# Schizosaccharomyces pombe tlg1, t-SNARE affecting a late Golgi compartment protein 1

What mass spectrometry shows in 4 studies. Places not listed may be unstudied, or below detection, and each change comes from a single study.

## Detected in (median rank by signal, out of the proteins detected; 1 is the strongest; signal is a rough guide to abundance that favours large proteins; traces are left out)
- cultured cells; rank 1700 of 3000 (2 studies, 1400 to 1900)

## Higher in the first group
- thiamine (5 h, slp1 repression) vs 0 h, in fission yeast p41-nmt1:slp1 cells grown in EMM: 1.6x (n=4)
- thiamine (6 h, slp1 repression) vs 0 h, in fission yeast p41-nmt1:slp1 cells grown in EMM: 1.6x (n=4)
- phosphate-free medium for 8 h vs before starvation, in Schizosaccharomyces pombe whole-cell lysates: 1.4x
- phosphate-free medium for 12 h vs before starvation, in Schizosaccharomyces pombe whole-cell lysates: 1.3x
- phosphate-free medium for 24 h vs before starvation, in Schizosaccharomyces pombe whole-cell lysates: 1.4x